Chlorocebus sabaeus TMTC3 (Transmembrane O-mannosyltransferase targeting cadherins 3)

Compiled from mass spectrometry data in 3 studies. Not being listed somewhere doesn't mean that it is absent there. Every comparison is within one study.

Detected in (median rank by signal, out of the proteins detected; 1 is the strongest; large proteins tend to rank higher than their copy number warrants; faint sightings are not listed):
• COS-7 cells; #1800 of 7900 (1 study)
• Vero E6 cells; #2100 of 6100 (1 study)
• Vero E6 cells (Chlorocebus sabaeus with Severe acute respiratory syndrome coronavirus 2); #2100 of 5300 (2 studies, 2000 to 2200)